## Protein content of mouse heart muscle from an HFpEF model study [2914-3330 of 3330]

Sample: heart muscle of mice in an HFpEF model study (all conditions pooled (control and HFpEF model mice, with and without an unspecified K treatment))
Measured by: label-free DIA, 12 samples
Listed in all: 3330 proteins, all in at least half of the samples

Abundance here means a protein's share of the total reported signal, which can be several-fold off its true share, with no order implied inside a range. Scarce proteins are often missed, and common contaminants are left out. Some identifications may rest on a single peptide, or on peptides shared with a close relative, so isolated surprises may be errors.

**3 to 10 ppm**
gene	protein_id	protein_name
Hdac6	Q9Z2V5	Protein deacetylase HDAC6

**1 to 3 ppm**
symbol	accession	protein_name
Aamp	Q3TJ22	Angio-associated migratory protein
Abcb7	Q61102	Iron-sulfur clusters transporter ABCB7, mitochondrial
Abcc9	P70170	ATP-binding cassette sub-family C member 9
Abhd12	Q99LR1	Lysophosphatidylserine lipase ABHD12
Ablim2	Q8BL65	Actin-binding LIM protein 2
Acss2	Q9QXG4	Acetyl-coenzyme A synthetase, cytoplasmic
Actn3	O88990	Alpha-actinin-3
Adck1	Q9D0L4	AarF domain-containing protein kinase 1
Afg2a	Q3UMC0	ATPase family gene 2 protein homolog A
Afg3l1	Q920A7	Mitochondrial inner membrane m-AAA protease component AFG3L1
Ahsa2	Q8N9S3	Activator of 90 kDa heat shock protein ATPase homolog 2
Akr1b8	P45377	Aldose reductase-related protein 2
Alpk2	Q91ZB0	Alpha-protein kinase 2
Ap1m1	P35585	AP-1 complex subunit mu-1
App	P12023	Amyloid-beta precursor protein
Appl2	Q8K3G9	DCC-interacting protein 13-beta
Arfgef2	A2A5R2	Brefeldin A-inhibited guanine nucleotide-exchange protein 2
Arhgap27	A2AB59	Rho GTPase-activating protein 27
Arih2	Q9Z1K6	E3 ubiquitin-protein ligase ARIH2
Armc6	Q8BNU0	Armadillo repeat-containing protein 6
Arpc1b	Q9WV32	Actin-related protein 2/3 complex subunit 1B
Aspscr1	Q8VBT9	Tether containing UBX domain for GLUT4
Atg16l1	Q8C0J2	Autophagy-related protein 16-1
Atg5	Q99J83	Autophagy protein 5
Atp2b4	Q6Q477	Plasma membrane calcium-transporting ATPase 4
Atxn10	P28658	Ataxin-10
Aven	Q9D9K3	Cell death regulator Aven
Basp1	Q91XV3	Brain acid soluble protein 1
Bcas3	Q8CCN5	BCAS3 microtubule associated cell migration factor
Bin1	O08539	Myc box-dependent-interacting protein 1
Bin2	D3Z6Q9	Bridging integrator 2
Borcs7	Q9CRC6	BLOC-1-related complex subunit 7
Bub3	Q9WVA3	Mitotic checkpoint protein BUB3
Ca3	P16015	Carbonic anhydrase 3
Calcrl	Q9R1W5	Calcitonin gene-related peptide type 1 receptor
Cd151	O35566	CD151 antigen
Cd163	Q2VLH6	Scavenger receptor cysteine-rich type 1 protein M130
Cds2	Q99L43	Phosphatidate cytidylyltransferase 2
Ceacam2	Q925P2	Cell adhesion molecule CEACAM2
Chchd4	Q8VEA4	Mitochondrial intermembrane space import and assembly protein 40
Chd4	Q6PDQ2	Chromodomain-helicase-DNA-binding protein 4
Chtop	Q9CY57	Chromatin target of PRMT1 protein
Ciao2b	Q9D187	Cytosolic iron-sulfur assembly component 2B
Commd8	Q9CZG3	COMM domain-containing protein 8
Coro7	Q9D2V7	Coronin-7
Crls1	Q80ZM8	Cardiolipin synthase (CMP-forming)
Ctif	Q6PEE2	CBP80/20-dependent translation initiation factor
Cttnbp2nl	Q99LJ0	CTTNBP2 N-terminal-like protein
Cyct	P00015	Cytochrome c, testis-specific
Daam1	Q8BPM0	Disheveled-associated activator of morphogenesis 1
Dcaf7	P61963	DDB1- and CUL4-associated factor 7
Dctpp1	Q9QY93	dCTP pyrophosphatase 1
Ddx19a	Q61655	ATP-dependent RNA helicase DDX19A
Ddx21	Q9JIK5	Nucleolar RNA helicase 2
Dennd4c	A6H8H2	DENN domain-containing protein 4C
Dgke	Q9R1C6	Diacylglycerol kinase epsilon
Diaph1	O08808	Protein diaphanous homolog 1
Dnajb12	Q9QYI4	DnaJ homolog subfamily B member 12
Dnajc9	Q91WN1	DnaJ homolog subfamily C member 9
Dtd2	Q8BHA3	D-aminoacyl-tRNA deacylase 2
Dynlt1	P51807	Dynein light chain Tctex-type 1
Efhd2	Q9D8Y0	EF-hand domain-containing protein D2
Ehbp1	Q69ZW3	EH domain-binding protein 1
Ehhadh	Q9DBM2	Peroxisomal bifunctional enzyme
Eif2b4	Q61749	Translation initiation factor eIF2B subunit delta
Elac2	Q80Y81	Zinc phosphodiesterase ELAC protein 2
Elp4	Q9ER73	Elongator complex protein 4
Emc1	Q8C7X2	ER membrane protein complex subunit 1
Exosc2	Q8VBV3	Exosome complex component RRP4
Exosc9	Q9JHI7	Exosome complex component RRP45
F13a1	Q8BH61	Coagulation factor XIII A chain
Fam185a	Q7TPD2	Protein FAM185A
Farp1	F8VPU2	FERM, ARHGEF and pleckstrin domain-containing protein 1
Fars2	Q99M01	Phenylalanine--tRNA ligase, mitochondrial
Fcho2	Q3UQN2	F-BAR domain only protein 2
Fdps	Q920E5	Farnesyl pyrophosphate synthase
Fhip1b	Q3U2I3	FHF complex subunit HOOK-interacting protein 1B
Fkbp15	Q6P9Q6	FK506-binding protein 15
Fkbp5	Q64378	Peptidyl-prolyl cis-trans isomerase FKBP5
Fkbp9	Q9Z247	Peptidyl-prolyl cis-trans isomerase FKBP9
Fmnl3	Q6ZPF4	Formin-like protein 3
Fn3krp	Q8K274	Ketosamine-3-kinase
Fnbp1	Q80TY0	Formin-binding protein 1
G6pdx	Q00612	Glucose-6-phosphate 1-dehydrogenase X
Gaa	P70699	Lysosomal alpha-glucosidase
Gab1	Q9QYY0	GRB2-associated-binding protein 1
Gabpa	Q00422	GA-binding protein alpha chain
Gar1	Q9CY66	H/ACA ribonucleoprotein complex subunit 1
Gba1	P17439	Lysosomal acid glucosylceramidase
Gbf1	Q6DFZ1	Golgi-specific brefeldin A-resistance guanine nucleotide exchange factor 1
Gbp6	A0A0G2JDV3	Guanylate-binding protein 6
Gbp9	Q8BTS3	Guanylate-binding protein 9
Gcc2	Q8CHG3	GRIP and coiled-coil domain-containing protein 2
Gga2	Q6P5E6	ADP-ribosylation factor-binding protein GGA2
Glipr2	Q9CYL5	Golgi-associated plant pathogenesis-related protein 1
Gltp	Q9JL62	Glycolipid transfer protein
Glyr1	Q922P9	Cytokine-like nuclear factor N-PAC
Gmppb	Q8BTZ7	Mannose-1-phosphate guanylyltransferase catalytic subunit beta
Golga1	Q9CW79	Golgin subfamily A member 1
Gon7	P0C8B4	EKC/KEOPS complex subunit GON7
Gopc	Q8BH60	Golgi-associated PDZ and coiled-coil motif-containing protein
Gp1ba	O35930	Platelet glycoprotein Ib alpha chain
Gpihbp1	Q9D1N2	Glycosylphosphatidylinositol-anchored high density lipoprotein-binding protein 1
Grb10	Q60760	Growth factor receptor-bound protein 10
Gtf2a1	Q99PM3	Transcription initiation factor IIA subunit 1
Gtf3c3	Q3TMP1	General transcription factor IIIC, polypeptide 3
H1-1	P43275	Histone H1.1
H1-2	P15864	Histone H1.2
H2ac20/Hist2h2aa1	Q64523	Histone H2A type 2-C
Hacd1	Q9QY80	Very-long-chain (3R)-3-hydroxyacyl-CoA dehydratase 1
Hgfac	Q9R098	Hepatocyte growth factor activator serine protease
Hnrnph2	P70333	Heterogeneous nuclear ribonucleoprotein H2
Hpca/Ncald	P84075	Neuron-specific calcium-binding protein hippocalcin
Hsd17b7	O88736	3-keto-steroid reductase/17-beta-hydroxysteroid dehydrogenase 7
Hspbp1	Q99P31	Hsp70-binding protein 1
Htatsf1	Q8BGC0	17S U2 SnRNP complex component HTATSF1
Ifi204	P0DOV2	Interferon-activable protein 204
Ifi205a	Q8CGE8	Interferon-activable protein 205-A
Ifit3	Q64345	Interferon-induced protein with tetratricopeptide repeats 3
Igkv3-5	A0A140T8M6	Immunoglobulin kappa chain variable 3-5
Ikbip	Q9DBZ1	Inhibitor of nuclear factor kappa-B kinase-interacting protein
Ipo4	Q8VI75	Importin-4
Irgq	Q8VIM9	Immunity-related GTPase family Q protein
Itfg1	Q99KW9	T-cell immunomodulatory protein
Itgb3	O54890	Integrin beta-3
Jtb	O88824	Protein JTB
Kcmf1	Q80UY2	E3 ubiquitin-protein ligase KCMF1
Kdr	P35918	Vascular endothelial growth factor receptor 2
Kif21a	Q9QXL2	Kinesin-like protein KIF21A
Kng2	Q6S9I3	HMW kininogen-II
Kpna2	P52293	Importin subunit alpha-1
L3hypdh	Q9CXA2	Trans-L-3-hydroxyproline dehydratase
Lancl1	O89112	Glutathione S-transferase LANCL1
Lancl2	Q9JJK2	LanC-like protein 2
Lgals3bp	Q07797	Galectin-3-binding protein
Lims2	Q91XD2	LIM and senescent cell antigen-like-containing domain protein 2
Lman2l	P59481	VIP36-like protein
Lonp2	Q9DBN5	Lon protease homolog 2, peroxisomal
Lpin1	Q91ZP3	Phosphatidate phosphatase LPIN1
Lrrc10	Q8K3W2	Leucine-rich repeat-containing protein 10
Luzp1	Q8R4U7	Leucine zipper protein 1
Man2b1	O09159	Lysosomal alpha-mannosidase
Manba	Q8K2I4	Beta-mannosidase
Map2k1	P31938	Dual specificity mitogen-activated protein kinase kinase 1
Map4k4	P97820	Mitogen-activated protein kinase kinase kinase kinase 4
Map7	O88735	Ensconsin
Mapkapk2	P49138	MAP kinase-activated protein kinase 2
Mark2	Q05512	Serine/threonine-protein kinase MARK2
Mcc	G3UW40	Mutated in colorectal cancers
Meak7	Q8K0P3	MTOR-associated protein MEAK7
Mfap4	Q9D1H9	Microfibril-associated glycoprotein 4
Mfge8	P21956	Lactadherin
Mfn2	Q80U63	Mitofusin-2
Mical3	Q8CJ19	[F-actin]-monooxygenase MICAL3
Mink1	Q9JM52	Misshapen-like kinase 1
Mocs1	Q5RKZ7	Molybdenum cofactor biosynthesis protein 1
Mrc1	Q61830	Macrophage mannose receptor 1
Mrfap1	Q9CQL7	MORF4 family-associated protein 1
Mrpl52	Q9D0Y8	Large ribosomal subunit protein mL52
Mrps18c	Q8R2L5	Small ribosomal subunit protein bS18m
Mtnd5	P03921	NADH-ubiquinone oxidoreductase chain 5
Mup2	P11589	Major urinary protein 2
Myct1	Q8R411	Myc target protein 1
Myo18b	E9PV66	Myosin XVIIIb
Naa10	Q9QY36	N-alpha-acetyltransferase 10
Nans	Q99J77	N-acetylneuraminate-9-phosphate synthase
Ndufaf6	A2AIL4	NADH dehydrogenase (ubiquinone) complex I, assembly factor 6
Nedd1	P33215	Protein NEDD1
Nek7	Q9ES74	Serine/threonine-protein kinase Nek7
Nhp2	Q9CRB2	H/ACA ribonucleoprotein complex subunit 2
Niban1	Q3UW53	Protein Niban 1
Nop58	Q6DFW4	Nucleolar protein 58
Nsun2	Q1HFZ0	RNA cytosine C(5)-methyltransferase NSUN2
Nt5e	Q61503	5'-nucleotidase
Ntn1	O09118	Netrin-1
Nup153	E9Q3G8	Nuclear pore complex protein Nup153
Osbpl11/Osbpl10	Q8CI95	Oxysterol-binding protein-related protein 11
Otud7b	B2RUR8	OTU domain-containing protein 7B
Pars2	Q8CFI5	Probable proline--tRNA ligase, mitochondrial
Pcna	P17918	Proliferating cell nuclear antigen
Pde4a	O89084	3',5'-cyclic-AMP phosphodiesterase 4A
Pde4dip	Q80YT7	Myomegalin
Pet100	P0DJE0	Protein PET100 homolog, mitochondrial
Pex3	Q9QXY9	Peroxisomal biogenesis factor 3
Pex39	Q9D727	Peroxisomal biogenesis factor 39
Phactr2	B1AVP0	Phosphatase and actin regulator
Pik3ip1	Q7TMJ8	Phosphoinositide-3-kinase-interacting protein 1
Pik3r4	Q8VD65	Phosphoinositide 3-kinase regulatory subunit 4
Pip4k2a	O70172	Phosphatidylinositol 5-phosphate 4-kinase type-2 alpha
Pip4k2b	Q80XI4	Phosphatidylinositol 5-phosphate 4-kinase type-2 beta
Pkp4	Q68FH0	Plakophilin-4
Plekha6	Q7TQG1	Pleckstrin homology domain-containing family A member 6
Plekhm2	Q80TQ5	Pleckstrin homology domain-containing family M member 2
Plekho2	Q8K124	Pleckstrin homology domain-containing family O member 2
Polr2a	P08775	DNA-directed RNA polymerase II subunit RPB1
Polr2b	Q8CFI7	DNA-directed RNA polymerase II subunit RPB2
Popdc2	Q9ES82	Popeye domain-containing protein 2
Ppip5k1	A2ARP1	Inositol hexakisphosphate and diphosphoinositol-pentakisphosphate kinase 1
Ppp1r13b	Q62415	Apoptosis-stimulating of p53 protein 1
Ppp3cb	P48453	Serine/threonine-protein phosphatase 2B catalytic subunit beta isoform
Prkra	Q9WTX2	Interferon-inducible double-stranded RNA-dependent protein kinase activator A
Prpsap1	Q9D0M1	Phosphoribosyl pyrophosphate synthase-associated protein 1
Psmd5	Q8BJY1	26S proteasome non-ATPase regulatory subunit 5
Ptgs1	P22437	Prostaglandin G/H synthase 1
Ptpn23	Q6PB44	Tyrosine-protein phosphatase non-receptor type 23
Rab3ip	Q68EF0	Rab-3A-interacting protein
Rabep1	O35551	Rab GTPase-binding effector protein 1
Rabgap1	A2AWA9	Rab GTPase-activating protein 1
Raf1	Q99N57	RAF proto-oncogene serine/threonine-protein kinase
Raly	Q64012	RNA-binding protein Raly
Ranbp3	Q9CT10	Ran-binding protein 3
Ranbp9	P69566	Ran-binding protein 9
Rangrf	Q9JIB0	Ran guanine nucleotide release factor
Rapgef5	Q8C0Q9	Rap guanine nucleotide exchange factor 5
Rbm15	Q0VBL3	RNA-binding protein 15
Rchy1	Q9CR50	RING finger and CHY zinc finger domain-containing protein 1
Rcn2	Q8BP92	Reticulocalbin-2
Reps1	O54916	RalBP1-associated Eps domain-containing protein 1
Rgs10	Q9CQE5	Regulator of G-protein signaling 10
Rin3	P59729	Ras and Rab interactor 3
Riox2	Q8CD15	Ribosomal oxygenase 2
Rmnd1	Q8CI78	Required for meiotic nuclear division protein 1 homolog
Rnf214	Q8BFU3	RING finger protein 214
Rock1	P70335	Rho-associated protein kinase 1
Rpl30	P62889	Large ribosomal subunit protein eL30
Rpl3l	E9PWZ3	Large ribosomal subunit protein uL3-like
Rpl9	P51410	Large ribosomal subunit protein uL6
Rps24	P62849	Small ribosomal subunit protein eS24
Rps6ka3	P18654	Ribosomal protein S6 kinase alpha-3
S100a9	P31725	Protein S100-A9
Sart3	Q9JLI8	Spliceosome associated factor 3, U4/U6 recycling protein
Saysd1	Q8K190	SAYSvFN domain-containing protein 1
Scn4b	Q7M729	Sodium channel regulatory subunit beta-4
Scrn1	Q9CZC8	Secernin-1
Sec23ip	Q6NZC7	SEC23-interacting protein
Sec31b	Q3TZ89	Protein transport protein Sec31B
Selenop	P70274	Selenoprotein P
Septin10	Q8C650	Septin-10
Serpina6	Q06770	Corticosteroid-binding globulin
Sf3a1	Q8K4Z5	Splicing factor 3A subunit 1
Sfxn1	Q99JR1	Sideroflexin-1
Shc1	P98083	SHC-transforming protein 1
Sirt4	Q8R216	NAD-dependent protein lipoamidase sirtuin-4, mitochondrial
Skic2	Q6NZR5	Superkiller complex protein 2
Slc25a42	Q8R0Y8	Mitochondrial coenzyme A transporter SLC25A42
Slc4a3	P16283	Anion exchange protein 3
Smap	Q9R0P4	Small acidic protein
Smarcc2	Q6PDG5	SWI/SNF complex subunit SMARCC2
Smc1a	Q9CU62	Structural maintenance of chromosomes protein 1A
Sms	P97355	Spermine synthase
Snrpf	P62307	Small nuclear ribonucleoprotein F
Sntb1	Q99L88	Beta-1-syntrophin
Snw1	Q9CSN1	SNW domain-containing protein 1
Spta1	P08032	Spectrin alpha chain, erythrocytic 1
Srp68	Q8BMA6	Signal recognition particle subunit SRP68
Srpk2	O54781	SRSF protein kinase 2
Stat3	P42227	Signal transducer and activator of transcription 3
Stim1	P70302	Stromal interaction molecule 1
Stk11	Q9WTK7	Serine/threonine-protein kinase STK11
Stmn2	P55821	Stathmin-2
Stx18	Q8VDS8	Syntaxin-18
Stxbp1	O08599	Syntaxin-binding protein 1
Sub1	P11031	Activated RNA polymerase II transcriptional coactivator p15
Sulf2	Q8CFG0	Extracellular sulfatase Sulf-2
Supt5h	O55201	Transcription elongation factor SPT5
Surf1	P09925	Surfeit locus protein 1
Svs3a	F2Z472	Seminal vesicle secretory protein 3A
Taok1	Q5F2E8	Serine/threonine-protein kinase TAO1
Tapbp	Q9R233	Tapasin
Tax1bp1	Q3UKC1	Tax1-binding protein 1 homolog
Tbc1d15	Q9CXF4	TBC1 domain family member 15
Tdrkh	Q80VL1	Tudor and KH domain-containing protein
Tex264	E9Q137	Testis-expressed protein 264 homolog
Thnsl2	Q80W22	Threonine synthase-like 2
Tinagl1	Q99JR5	Tubulointerstitial nephritis antigen-like
Tm9sf2	P58021	Transmembrane 9 superfamily member 2
Tmem120a	Q8C1E7	Transmembrane protein 120A
Tmem63b	Q3TWI9	Mechanosensitive cation channel TMEM63B
Tmsb10	Q6ZWY8	Thymosin beta-10
Treml1	Q8K558	Trem-like transcript 1 protein
Trim25	Q61510	E3 ubiquitin/ISG15 ligase TRIM25
Trim47	Q8C0E3	E3 ubiquitin-protein ligase TRIM47
Triobp	Q99KW3	TRIO and F-actin-binding protein
Trip12	G5E870	E3 ubiquitin-protein ligase TRIP12
Trir	Q9D735	Telomerase RNA component interacting RNase
Trnt1	Q8K1J6	CCA tRNA nucleotidyltransferase 1, mitochondrial
Twf1	Q91YR1	Twinfilin-1
Twf2	Q9Z0P5	Twinfilin-2
U2af2	P26369	Splicing factor U2AF 65 kDa subunit
Ube4a	E9Q735	Ubiquitin conjugation factor E4 A
Ubr3	Q5U430	E3 ubiquitin-protein ligase UBR3
Ushbp1	Q8R370	Harmonin-binding protein USHBP1
Usp19	Q3UJD6	Ubiquitin carboxyl-terminal hydrolase 19
Usp28	Q5I043	Ubiquitin carboxyl-terminal hydrolase 28
Vamp8	O70404	Vesicle-associated membrane protein 8
Vkorc1l1	Q6TEK5	Vitamin K epoxide reductase complex subunit 1-like protein 1
Vps51	Q3UVL4	Vacuolar protein sorting-associated protein 51 homolog
Vti1a	O89116	Vesicle transport through interaction with t-SNAREs homolog 1A
Vwf	Q8CIZ8	von Willebrand factor
Washc1	Q8VDD8	WASH complex subunit 1
Wbp11	Q923D5	WW domain-binding protein 11
Wdr44	Q6NVE8	WD repeat-containing protein 44
Xrcc1	Q60596	DNA repair protein XRCC1
Yrdc	Q3U5F4	Threonylcarbamoyl-AMP synthase
Zfand2b	Q91X58	AN1-type zinc finger protein 2B
Zfpl1	Q9DB43	Zinc finger protein-like 1
Zfr	O88532	Zinc finger RNA-binding protein

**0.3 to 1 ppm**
gene	accession	name
Actbl2	Q8BFZ3	Beta-actin-like protein 2
Ada	P03958	Adenosine deaminase
Adcy6	Q01341	Adenylate cyclase type 6
Adnp	Q9Z103	Activity-dependent neuroprotector homeobox protein
Akap5	D3YVF0	A-kinase anchor protein 5
Akr1c14	Q91WT7	3-alpha-hydroxysteroid dehydrogenase type 1
Ampd3	O08739	AMP deaminase 3
Arhgef15	Q5FWH6	Rho guanine nucleotide exchange factor 15
Ark2n	Q8BH50	Protein ARK2N
Asap1	Q9QWY8	Arf-GAP with SH3 domain, ANK repeat and PH domain-containing protein 1
Atp4a	Q64436	Potassium-transporting ATPase alpha chain 1
Bcas2	Q9D287	Pre-mRNA-splicing factor SPF27
Bud31	Q6PGH1	Protein BUD31 homolog
C1ra	Q8CG16	Complement C1r-A subcomponent
Ccdc91	Q9D8L5	Coiled-coil domain-containing protein 91
Cdk9	Q99J95	Cyclin-dependent kinase 9
Cdkn2aip	Q8BI72	CDKN2A-interacting protein
Cend1	Q9JKC6	Cell cycle exit and neuronal differentiation protein 1
Cep170	Q6A065	Centrosomal protein of 170 kDa
Ctsa	P16675	Lysosomal protective protein
Cux1	P53564	Homeobox protein cut-like 1
Ddah1	Q9CWS0	N(G),N(G)-dimethylarginine dimethylaminohydrolase 1
Dnajc2	P54103	DnaJ homolog subfamily C member 2
Ecscr	Q3TZW0	Endothelial cell-specific chemotaxis regulator
Ergic3	Q9CQE7	Endoplasmic reticulum-Golgi intermediate compartment protein 3
Ermp1	Q3UVK0	Endoplasmic reticulum metallopeptidase 1
Exoc6b	A6H5Z3	Exocyst complex component 6B
Fam241b	Q9D882	Protein FAM241B
Filip1	Q9CS72	Filamin-A-interacting protein 1
Fmr1	P35922	Fragile X messenger ribonucleoprotein 1
Gorasp1	Q91X51	Golgi reassembly-stacking protein 1
Hddc2	Q3SXD3	5'-deoxynucleotidase HDDC2
Ighv1-82	A0A0B4J1J7	Immunoglobulin heavy variable 1-82
Ighv7-2	A0A075B5R2	Immunoglobulin heavy variable 7-3
Igtp	Q9DCE9	Immunity-related GTPase family M protein 3
Irf2bpl	Q8K3X4	Probable E3 ubiquitin-protein ligase IRF2BPL
Isy1	Q69ZQ2	Pre-mRNA-splicing factor ISY1 homolog
Jak1	P52332	Tyrosine-protein kinase JAK1
Lemd3	Q9WU40	Inner nuclear membrane protein Man1
Lipe	P54310	Hormone-sensitive lipase
Lrba	Q9ESE1	Lipopolysaccharide-responsive and beige-like anchor protein
Maged1	Q9QYH6	Melanoma-associated antigen D1
Map1a	Q9QYR6	Microtubule-associated protein 1A
Map1b	P14873	Microtubule-associated protein 1B
Marcksl1	P28667	MARCKS-related protein
Mettl15	Q9DCL4	12S rRNA N(4)-cytidine methyltransferase METTL15
Micall1	Q8BGT6	MICAL-like protein 1
Nagpa	Q8BJ48	N-acetylglucosamine-1-phosphodiester alpha-N-acetylglucosaminidase
Nelfb	Q8C4Y3	Negative elongation factor B
Ntpcr	Q9CQA9	Cancer-related nucleoside-triphosphatase homolog
Orm2	P07361	Alpha-1-acid glycoprotein 2
Pank2	Q7M753	Pantothenate kinase 2, mitochondrial
Pex16	Q91XC9	Peroxisomal membrane protein PEX16
Pigs	Q6PD26	GPI-anchor transamidase component PIGS
Plxdc2	Q9DC11	Plexin domain-containing protein 2
Polr2m	Q6P6I6	DNA-directed RNA polymerase II subunit GRINL1A
Postn	Q62009	Periostin
Ppl	Q9R269	Periplakin
Ppp1r9a	Q7TN74	Neurabin I
Proz	Q9CQW3	Vitamin K-dependent protein Z
Rab31	Q921E2	Ras-related protein Rab-31
Rbp4	Q00724	Retinol-binding protein 4
Rcn3	Q8BH97	Reticulocalbin-3
Rnf170	Q8CBG9	E3 ubiquitin-protein ligase RNF170
Rps15	P62843	Small ribosomal subunit protein uS19
Rps23	P62267	Small ribosomal subunit protein uS12
Rxra/Rxrb/Rxrg	P28700	Retinoic acid receptor RXR-alpha
Sdf2	Q9DCT5	Stromal cell-derived factor 2
Sdsl	Q8R238	Serine dehydratase-like
Smim14	Q91VT8	Small integral membrane protein 14
Sparcl1	P70663	SPARC-like protein 1
Stbd1	Q8C7E7	Starch-binding domain-containing protein 1
Sumf1	Q8R0F3	Formylglycine-generating enzyme
Syap1	Q9D5V6	Synapse-associated protein 1
Syf2	Q9D198	Pre-mRNA-splicing factor SYF2
Tbl1xr1	Q8BHJ5	F-box-like/WD repeat-containing protein TBL1XR1
Tdrd3	Q91W18	Tudor domain-containing protein 3
Trappc12	Q8K2L8	Trafficking protein particle complex subunit 12
Trim32	Q8CH72	E3 ubiquitin-protein ligase TRIM32
Trip11	E9Q512	Thyroid hormone receptor interactor 11
Tsc22d2	E9Q7M2	TSC22 domain family protein 2
Tspan31	Q9CQ88	Tetraspanin-31
Txnrd3	Q99MD6	Thioredoxin reductase 3
Usp16	Q99LG0	Ubiquitin carboxyl-terminal hydrolase 16
Vipas39	Q8BGQ1	Spermatogenesis-defective protein 39 homolog
Vmp1	Q99KU0	Vacuole membrane protein 1
Vps26b	Q8C0E2	Vacuolar protein sorting-associated protein 26B
Wdr48	Q8BH57	WD repeat-containing protein 48
Wdr91	Q7TMQ7	WD repeat-containing protein 91
Wnk2	Q3UH66	Serine/threonine-protein kinase WNK2
Ybx2	Q9Z2C8	Y-box-binding protein 2
Zbtb20	Q8K0L9	Zinc finger and BTB domain-containing protein 20
Znf330	Q922H9	Zinc finger protein 330

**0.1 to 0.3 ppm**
symbol	accession	protein_name
Bcap29	Q61334	B-cell receptor-associated protein 29
Ccdc69	Q3TCJ8	Coiled-coil domain-containing protein 69
Csnk1a1	Q8BK63	Casein kinase I isoform alpha
Dhx29	Q6PGC1	ATP-dependent RNA helicase DHX29
Erlec1	Q8VEH8	Endoplasmic reticulum lectin 1
Gucy1b1	O54865	Guanylate cyclase soluble subunit beta-1
Pds5a	Q6A026	Sister chromatid cohesion protein PDS5 homolog A
Psen2	Q61144	Presenilin-2
Psip1	Q99JF8	PC4 and SFRS1-interacting protein
Sae1	Q9R1T2	SUMO-activating enzyme subunit 1
Serinc1	Q9QZI8	Serine incorporator 1
Tgfbr3	O88393	Transforming growth factor beta receptor type 3
Tsc2	Q61037	Tuberin
Xrn2	Q9DBR1	5'-3' exoribonuclease 2
Yipf5	Q9EQQ2	Protein YIPF5
Zc3hc1	Q80YV2	Zinc finger C3HC-type protein 1